== NAE 15:0 ==

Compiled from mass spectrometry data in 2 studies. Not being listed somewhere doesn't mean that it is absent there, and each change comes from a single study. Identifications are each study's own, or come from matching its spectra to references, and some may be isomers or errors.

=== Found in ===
- lung (Mus musculus) — 1 study
- hippocampus (Rattus norvegicus) — 1 study
- gastrocnemius muscle (Rattus norvegicus) — 1 study
- heart (Rattus norvegicus) — 1 study
- lung (Rattus norvegicus) — 1 study
- liver (Rattus norvegicus) — 1 study